## Xanthurenic acid

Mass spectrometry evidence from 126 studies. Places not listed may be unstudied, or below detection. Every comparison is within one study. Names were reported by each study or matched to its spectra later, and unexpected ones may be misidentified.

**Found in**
blood plasma (Homo sapiens)  16 studies
urine (Homo sapiens)  12 studies
blood serum (Mus musculus)  10 studies
feces (Mus musculus)  8 studies
blood plasma (Mus musculus)  7 studies
feces (Homo sapiens)  5 studies
cecal contents (Mus musculus)  5 studies
blood serum (Homo sapiens)  4 studies
kidney (Mus musculus)  4 studies
liver (Mus musculus)  3 studies
infected red blood cells (Plasmodium falciparum with Homo sapiens)  3 studies
cultured cells (Saccharomyces cerevisiae)  3 studies
feces (microbial community with Homo sapiens)  3 studies
blood serum (Canis lupus familiaris)  2 studies
left ventricle (Homo sapiens)  2 studies
cecal contents (Mus musculus with Clostridium sporogenes)  2 studies
feces (Mus musculus with Clostridium sporogenes)  2 studies
urine (Mus musculus)  2 studies
colon contents (Mus musculus)  2 studies
blood plasma (Rattus norvegicus)  2 studies
eggs (Aedes albopictus)  1 study
whole animal (Aphaenogaster picea)  1 study
silkworm (Bombyx mori)  1 study
duodenum (Canis lupus familiaris)  1 study
ileum (Canis lupus familiaris)  1 study
colon (Canis lupus familiaris)  1 study
rectum (Canis lupus familiaris)  1 study
blood plasma (Canis lupus familiaris)  1 study
feces (Ceratotherium simum simum)  1 study
whole body (Drosophila melanogaster)  1 study
head (Drosophila melanogaster)  1 study
whole body (Drosophila pseudoobscura)  1 study
whole body (Drosophila sechellia)  1 study
whole body (Drosophila simulans)  1 study
larva (Galleria mellonella)  1 study
breast milk (Homo sapiens)  1 study
blood (Homo sapiens)  1 study
right ventricle (Homo sapiens)  1 study
MIA PaCa-2 cells (Homo sapiens)  1 study
A-498 cells (Homo sapiens)  1 study
UMRC-2 cells (Homo sapiens)  1 study
UMRC-6 cells (Homo sapiens)  1 study
iPSC-derived forebrain neurons (Homo sapiens)  1 study
plant tissue (Kadsura longipedunculata)  1 study
hindgut (Kyphosus hawaiiensis)  1 study
liver (Macaca fascicularis)  1 study
hepatic portal vein serum (Macaca fascicularis)  1 study
apple cider (Malus domestica)  1 study
juvenile (Metacarcinus magister)  1 study
duodenum content (Mus musculus)  1 study
mouse samples (Mus musculus)  1 study
cecal contents (Mus musculus with Clostridioides difficile)  1 study
kidney cortex (Mus musculus)  1 study
small intestine contents (Mus musculus)  1 study
cecal contents (Mus musculus with Bacteroides thetaiotaomicron with Collinsella aerofaciens with Eubacterium rectale with Parabacteroides distasonis with Edwardsiella tarda)  1 study
cecal contents (Mus musculus with Bacteroides thetaiotaomicron with Collinsella aerofaciens with Eubacterium rectale with Parabacteroides distasonis with Edwardsiella tarda with Clostridium sporogenes)  1 study
cecal contents (Mus musculus with Bacteroides thetaiotaomicron)  1 study
feces (Mus musculus with Bacteroides thetaiotaomicron with Collinsella aerofaciens with Eubacterium rectale with Parabacteroides distasonis with Edwardsiella tarda)  1 study
feces (Mus musculus with Bacteroides thetaiotaomicron with Collinsella aerofaciens with Eubacterium rectale with Parabacteroides distasonis with Edwardsiella tarda with Clostridium sporogenes)  1 study
feces (Mus musculus with Bacteroides thetaiotaomicron)  1 study
urine (Mus musculus with Bacteroides thetaiotaomicron with Collinsella aerofaciens with Eubacterium rectale with Parabacteroides distasonis with Edwardsiella tarda)  1 study
urine (Mus musculus with Bacteroides thetaiotaomicron with Collinsella aerofaciens with Eubacterium rectale with Parabacteroides distasonis with Edwardsiella tarda with Clostridium sporogenes)  1 study
urine (Mus musculus with Bacteroides thetaiotaomicron)  1 study
urine (Mus musculus with Clostridium sporogenes)  1 study
urine (Mus musculus with Citrobacter portucalensis)  1 study
blood serum (Mus musculus with Anaerostipes sp.)  1 study
blood serum (Mus musculus with Citrobacter portucalensis)  1 study
blood plasma (Mus musculus with Plasmodium chabaudi)  1 study
cecum (Mus musculus with Escherichia coli)  1 study
cecum (Mus musculus)  1 study
hematopoietic stem and progenitor cells (Mus musculus)  1 study
cecum (Mus musculus with microbial community)  1 study
cerebrospinal fluid (Mus musculus)  1 study
heart (Mus musculus)  1 study
dorsal root ganglion (Mus musculus)  1 study
stomach contents (Mus musculus)  1 study
proximal small intestine contents (Mus musculus)  1 study
mid small intestine contents (Mus musculus)  1 study
distal small intestine contents (Mus musculus)  1 study
extensor digitorum longus muscle (Mus musculus)  1 study
soleus muscle (Mus musculus)  1 study
several tissues (Nyssa sinensis)  1 study
leaf (Oryza sativa)  1 study
rumen fluid (Ovis aries)  1 study
plant tissue (Passiflora edulis)  1 study
plant tissue (Persicaria chinensis)  1 study
dried herb (Petroselinum crispum)  1 study
amniotic fluid (Rattus norvegicus)  1 study
feces (Rhinoceros unicornis)  1 study
larva (Tenebrio molitor)  1 study
flag leaf (Triticum aestivum)  1 study
tail (Xenopus tropicalis)  1 study
whole tadpole (Xenopus tropicalis)  1 study
gut (microbial community with Mus musculus)  1 study
small intestine contents (microbial community with Mus musculus)  1 study
feces (microbial community with Mus musculus)  1 study

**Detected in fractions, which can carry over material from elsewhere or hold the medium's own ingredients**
breast milk, fat fraction (Homo sapiens)  1 study
breast milk, skim fraction (Homo sapiens)  1 study
cardiac fibroblasts, culture medium (Homo sapiens)  1 study
kidney interstitial fluid, interstitial fluid (Mus musculus)  1 study
culture medium (Mus musculus)  1 study
fermenting apple juice, supernatant (microbial community with Malus domestica)  1 study
reactor water, culture medium (microbial community)  1 study

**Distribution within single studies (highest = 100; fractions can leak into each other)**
Mus musculus: kidney interstitial fluid interstitial fluid 100, liver interstitial fluid interstitial fluid 5, lung interstitial fluid interstitial fluid 1, heart interstitial fluid interstitial fluid 1

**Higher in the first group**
blood plasma of Malian individuals infected with Plasmodium falciparum | febrile malaria in transmission season vs asymptomatic infection at end of dry season | 2.3x (n=12)
blood plasma of healthy adults with overweight or obesity | low-dose glucagon infusion 71 h vs before infusion | 2.8x (n=11)
blood plasma of healthy adults with overweight or obesity | high-dose glucagon infusion 71 h vs before infusion | 6.2x (n=10)
blood plasma of healthy adults with overweight or obesity | low-dose glucagon vs placebo, both at 71 h of infusion | 3.3x (n=10)
blood plasma of healthy adults with overweight or obesity | high-dose glucagon vs placebo, both at 71 h of infusion | 5.9x (n=10)
blood plasma of adult patients hospitalized with suspected infection and control participants | melioidosis vs Escherichia coli infection | 1.9x (n=22)
blood plasma of adult male C57BL/10 wild-type and mdx mice | scruff stress vs no stress in mdx | 2.4x (n=8)
cecal contents of 129S1/SvImJ mice | high-fat diet (placebo water) vs chow diet | 58x (n=4)
cecal contents of C57BL/6J mice | high-fat diet (placebo water) vs chow diet | 17x (n=3)
cecal contents of adult male Swiss Webster mice | five-member bacterial community vs germ-free | 37x (n=9)
cecal contents of adult male Swiss Webster mice | six-member bacterial community vs germ-free | 28x (n=9)
cecal contents of adult male Swiss Webster mice | Bacteroides thetaiotaomicron mono-colonization vs germ-free | 22x (n=4)
cecal contents of adult male Swiss Webster mice | conventional microbiota vs germ-free | 4.4x (n=3)
feces of adult male Swiss Webster mice | six-member bacterial community vs germ-free | 91x (n=3)
feces of adult male Swiss Webster mice | Bacteroides thetaiotaomicron mono-colonization vs germ-free | 26x (n=4)
feces of adult male Swiss Webster mice | conventional microbiota vs germ-free | 2.1x (n=3)
feces of infants and young children | age 24 months vs birth | 2.1x (n=40)
feces of adult C57BL/6 mice | Altered Schaedler Flora colonization vs germ-free | 4.9x (n=7)
feces of adult C57BL/6 mice | specific-pathogen-free microbiota vs germ-free | 2.4x (n=6)
purified 3D7 Plasmodium falciparum-infected human red blood cells | MMV1081413 (10x IC50, 2.5 h) vs no drug | 2.6x (n=3)
left ventricular myocardium of human hearts | ischemic cardiomyopathy vs donor, males | 1.5x (n=7)
luminal contents of the mid small intestine of C57BL/6 mice | amoxicillin vs vehicle | 1.9x (n=6)
whole stage 41 Xenopus tropicalis tadpoles | human IMPDH2 S160del overexpression vs uninjected | 1.8x (n=5)
whole stage 41 Xenopus tropicalis tadpoles | human IMPDH2 S160del vs wild-type human IMPDH2 overexpression | 1.6x (n=5)

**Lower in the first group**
EDTA blood plasma of 10-month-old male db/db mice vs EDTA blood plasma of 10-month-old male db/m mice | db/db diabetic vs db/m control, both at daytime (ZT5) | 6.4x (n=4)
blood plasma of healthy omnivorous adult women | 4-day vegetarian diet vs habitual omnivorous diet | 1.9x (n=35)
blood plasma of male C57BL/6 mice | high-fat diet for 10 weeks vs chow diet, both in adult mice | 2.2x (n=10)
serum of 8-week-old mice | 15q11-13 duplication vs wild type | 1.9x (n=7)
cecal contents of 129S1/SvImJ mice | vancomycin vs placebo, both on high-fat diet | 6.7x (n=4)
cecal content of cefoperazone-treated adult C57BL/6 mice | 24 h after C. difficile challenge vs before challenge | 2.7x (n=7)
cecal content of cefoperazone-treated adult C57BL/6 mice | 30 h after C. difficile challenge vs before challenge | 3.6x (n=7)
SAM1 SAM2 double-knockout Saccharomyces cerevisiae cells (CEN.PK) | 15 h after SAM withdrawal vs 0 h | 2.1x (n=3)
culture medium conditioned by activated mouse OT-I CD8+ T cells vs cell culture medium without cells, incubated for 10 h | medium after 10 h of activated T cell culture vs blank medium at 10 h | 1.6x (n=3)
flag leaves of stay-green bread wheat genotype | high temperature vs control temperature, 7 days | 3.4x (n=6)
flag leaves of stay-green bread wheat genotype | high temperature vs control temperature, 10 days | 2x (n=6)
heart of symptomatic mice | CHCHD10 S59L/+ knock-in vs wild type | 2x (n=12)
urine of adult male Swiss Webster mice | five-member bacterial community vs germ-free | 1.5x (n=3)
urine of patients with lung cancer | last week before death vs more than 12 weeks before death | 2.3x (n=26)

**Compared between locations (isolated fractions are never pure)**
Mus musculus | kidney vs heart | 110x higher (n=8)
Mus musculus interstitial fluid | kidney vs heart interstitial fluid | 46x higher (n=8)
Mus musculus | liver vs heart | 12x higher (n=8)